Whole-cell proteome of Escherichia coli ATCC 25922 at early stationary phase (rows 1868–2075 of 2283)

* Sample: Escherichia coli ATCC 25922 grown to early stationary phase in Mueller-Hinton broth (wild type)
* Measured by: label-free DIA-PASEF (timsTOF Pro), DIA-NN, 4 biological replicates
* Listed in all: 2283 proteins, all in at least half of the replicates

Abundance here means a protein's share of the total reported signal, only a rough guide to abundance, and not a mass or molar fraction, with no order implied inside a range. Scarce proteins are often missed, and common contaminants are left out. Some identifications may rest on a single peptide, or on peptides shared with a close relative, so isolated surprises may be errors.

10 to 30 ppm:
HTH-type transcriptional activator AaeR (aaeR); Probable aminoglycoside efflux pump (acrD); FAD:protein FMN transferase (apbE); L-arabinose isomerase (araA); L-arabinose transport system permease protein AraH (araH); Arginine exporter protein ArgO (argO); Bifunctional polymyxin resistance protein ArnA (arnA); UDP-4-amino-4-deoxy-L-arabinose--oxoglutarate aminotransferase (arnB); Protein AroM (aroM); ABC transporter arginine-binding protein 1 (artJ); Arginine transport ATP-binding protein ArtP (artP); Transcriptional regulatory protein BasR (basR); Bicyclomycin resistance protein (bcr); Cellulose biosynthesis protein BcsG (bcsG); Oxygen-dependent choline dehydrogenase (betA); HTH-type transcriptional repressor BluR (bluR); Lipoprotein BsmA (bsmA); Vitamin B12 import ATP-binding protein BtuD (btuD); Crotonobetaine/carnitine--CoA ligase (caiC); HTH-type transcriptional regulator cbl (cbl).
Multifunctional CCA protein (cca); Dephospho-CoA kinase (coaE); Nicotinate-nucleotide--dimethylbenzimidazole phosphoribosyltransferase (cobT); Cytosine permease (codB); HTH-type transcriptional repressor ComR (comR); Transcriptional regulatory protein CreB (creB); Cold shock protein CspA (cspA); Cold shock-like protein CspB (cspB); Diaminopimelate epimerase (dapF); Probable diguanylate cyclase DgcJ (dgcJ); DNA damage-inducible protein D (dinD); DNA damage-inducible protein I (dinI); Replication restart protein DnaT (dnaT); Thiol:disulfide interchange protein DsbD (dsbD); tRNA-dihydrouridine(20/20a) synthase (dusA); tRNA-dihydrouridine synthase B (dusB); tRNA-dihydrouridine(16) synthase (dusC); Entericidin B (ecnB); Elongation factor P lysine hydroxylase (epmC); Ethanolamine ammonia-lyase large subunit (eutB).
Ethanolamine ammonia-lyase small subunit (eutC); Sulfur carrier protein FdhD (fdhD); Ferric enterobactin transport system permease protein FepD (fepD); Flagellar hook protein FlgE (flgE); Flagellar hook-associated protein 3 (flgL); Flagellar assembly protein FliH (fliH); Flagellum-specific ATP synthase (fliI); Flagellar motor switch protein FliM (fliM); Flagellar regulator flk (flk); L-fuculose phosphate aldolase (fucA); L-fucose operon activator (fucR); Fumarase D (fumD); UPF0716 protein FxsA (fxsA); Succinate-semialdehyde dehydrogenase [NADP(+)] GabD (gabD); 4-aminobutyrate aminotransferase GabT (gabT); PTS system galactitol-specific EIIA component (gatA); Galactitol 1-phosphate 5-dehydrogenase (gatD); Glycine cleavage system transcriptional activator (gcvA); Glycine cleavage system H protein (gcvH); Glycolate permease GlcA (glcA).
Glycogen debranching enzyme (glgX); Anaerobic glycerol-3-phosphate dehydrogenase subunit C (glpC); Transcriptional regulatory protein GlrR (glrR); Sodium/glutamate symporter (gltS); Glutaredoxin 1 (grxA); Glutathione transport system permease protein GsiC (gsiC); Probable galactarate/D-glucarate transporter GudP (gudP); DNA polymerase III subunit chi (holC); Heat shock protein 15 (hslR); Hydrogenase-1 large chain (hyaB); Formate hydrogenlyase regulatory protein HycA (hycA); Acetolactate synthase isozyme 2 small subunit (ilvM); Transposase InsG for insertion sequence element IS4 (insG); Glutathione-regulated potassium-efflux system protein KefC (kefC); Constitutive lysine decarboxylase (ldcC); Putative protein LomR (lomR); Tetraacyldisaccharide 4'-kinase (lpxK); Lipid A 1-diphosphate synthase (lpxT); L-threonate dehydrogenase (ltnD); Lysine-specific permease LysP (lysP).
Maltose regulon regulatory protein MalI (malI); Periplasmic alpha-amylase (malS); 1,4-dihydroxy-2-naphthoate octaprenyltransferase (menA); 1,4-dihydroxy-2-naphthoyl-CoA hydrolase (menI); Methionine import ATP-binding protein MetN (metN); tRNA 5-methylaminomethyl-2-thiouridine biosynthesis bifunctional protein MnmC (mnmC); Molybdopterin-guanine dinucleotide biosynthesis adapter protein (mobB); Molybdenum import ATP-binding protein ModC (modC); Motility protein B (motB); Miniconductance mechanosensitive channel MscM (mscM); Lipid II flippase MurJ (murJ); PTS system N-acetylmuramic acid-specific EIIBC component (murP); NAD kinase (nadK); Cytochrome c-type protein NapC (napC); Endonuclease 8 (nei); Bacteriophage adsorption protein A (nfrA); Ribonucleoside-diphosphate reductase 2 subunit beta (nrdF); Nucleoside permease NupG (nupG); Probable cyclic di-GMP phosphodiesterase PdeA (pdeA); Putative permease PerM (perM).
Phosphate regulon transcriptional regulatory protein PhoB (phoB); Lysophospholipase L2 (pldB); Probable glycerol-3-phosphate acyltransferase (plsY); Nicotinamide riboside transporter PnuC (pnuC); Replication restart protein PriA (priA); Glycine betaine/proline betaine-binding periplasmic protein (proX); Pseudouridine kinase (psuK); Protease 3 (ptrA); Sensor protein QseC (qseC); 6-carboxy-5,6,7,8-tetrahydropterin synthase (queD); Putative DNA repair helicase RadD (radD); Nickel/cobalt homeostasis protein RcnB (rcnB); Sensor histidine kinase RcsC (rcsC); [Ribosomal protein bS18]-alanine N-acetyltransferase (rimI); Ribosomal protein bS6--L-glutamate ligase (rimK); 23S rRNA 5-hydroxycytidine C2501 synthase (rlhA); 23S rRNA (guanine(745)-N(1))-methyltransferase (rlmA); Ribonuclease D (rnd); Ribonuclease HII (rnhB); 5'-3' exoribonuclease Rnm (rnm).
Ribosomal RNA small subunit methyltransferase J (rsmJ); Ion-translocating oxidoreductase complex subunit G (rsxG); Crossover junction endodeoxyribonuclease RuvC (ruvC); Putrescine export system ATP-binding protein SapD (sapD); Nuclease SbcCD subunit C (sbcC); Peptide antibiotic transporter SbmA (sbmA); Putative aminopeptidase SgcX (sgcX); HTH-type transcriptional regulator SgrR (sgrR); Probable DNA endonuclease SmrA (smrA); Ribosome rescue factor SmrB (smrB); Stress response kinase A (srkA); tRNA-uridine aminocarboxypropyltransferase (tapT); L-cystine transport system ATP-binding protein TcyN (tcyN); Threonine/serine transporter ThrP (thrP); Transketolase 2 (tktB); Thymidylate kinase (tmk); Low affinity tryptophan permease (tnaB); Tol-Pal system protein TolA (tolA); TorCAD operon transcriptional regulatory protein TorR (torR); DNA replication terminus site-binding protein (tus).
Sulfur carrier protein TusA (tusA); Protein TusC (tusC); T-protein (tyrA); Ubiquinone biosynthesis protein UbiV (ubiV); Flavin prenyltransferase UbiX (ubiX); Uxu operon transcriptional regulator (uxuR); TDP-N-acetylfucosamine:lipid II N-acetylfucosaminyltransferase (wecF); UDP-N-acetyl-D-mannosaminuronic acid transferase (wecG); Exodeoxyribonuclease 7 large subunit (xseA); Xylulose kinase (xylB); Aldehyde reductase YahK (yahK); UPF0178 protein YaiI (yaiI); Uncharacterized ABC transporter ATP-binding protein YbbA (ybbA); Uncharacterized ABC transporter permease YbbP (ybbP); Putative uncharacterized protein YbcY (ybcY); UPF0098 protein YbhB (ybhB); Probable multidrug ABC transporter permease YbhS (ybhS); 5-amino-6-(5-phospho-D-ribitylamino)uracil phosphatase YbjI (ybjI); Uncharacterized protein YbjN (ybjN); Acylphosphatase (yccX).
Uncharacterized protein YcfL (ycfL); Uncharacterized protein YciW (yciW); Protein YdcF (ydcF); Uncharacterized HTH-type transcriptional regulator YdcI (ydcI); Putative anti-FlhC(2)FlhD(4) factor YdiV (ydiV); Uncharacterized zinc-type alcohol dehydrogenase-like protein YdjJ (ydjJ); Inner membrane protein YedI (yedI); UPF0339 protein YegP (yegP); Uncharacterized sugar kinase YeiI (yeiI); Uncharacterized oxidoreductase YeiQ (yeiQ); Uncharacterized protein YeiS (yeiS); Inner membrane ABC transporter permease protein YejE (yejE); Uncharacterized ABC transporter ATP-binding protein YejF (yejF); Protein YfdX (yfdX); Protein YfgG (yfgG); Uncharacterized protein YfhG (yfhG); Putative lipoprotein YfiB (yfiB); Purine nucleoside phosphorylase YfiH (yfiH); HTH-type transcriptional regulator YgaV (ygaV); Uncharacterized protein YgcP (ygcP).
Inner membrane protein YghB (yghB); UTP pyrophosphatase (ygjP); Inner membrane protein YhaH (yhaH); DNA-binding transcriptional repressor YiaJ (yiaJ); Uncharacterized protein YibQ (yibQ); Uncharacterized protein YidB (yidB); Uncharacterized protein YidQ (yidQ); Uncharacterized protein YieE (yieE); IMPACT family member YigZ (yigZ); Der GTPase-activating protein YihI (yihI); Uncharacterized HTH-type transcriptional regulator YijO (yijO); Uncharacterized protein YjbD (yjbD); UPF0047 protein YjbQ (yjbQ); D-xylonate dehydratase YjhG (yjhG); Uncharacterized protein YjiL (yjiL); Uncharacterized protein YjjU (yjjU); Uncharacterized metal-dependent hydrolase YjjV (yjjV); Large ribosomal subunit protein bL31B (ykgM); Outer membrane lipoprotein YnbE (ynbE); Probable L,D-transpeptidase YnhG (ynhG).
Uncharacterized protein YniB (yniB); Inner membrane protein YohK (yohK); ABC transporter ATP-binding/permease protein YojI (yojI); Uncharacterized protein YqcC (yqcC); Inner membrane transport protein YqeG (yqeG); Putative NAD(P)-binding protein YraR (yraR); Probable inner membrane protein Smp (ytjB); Transcriptional regulatory protein ZraR (zraR).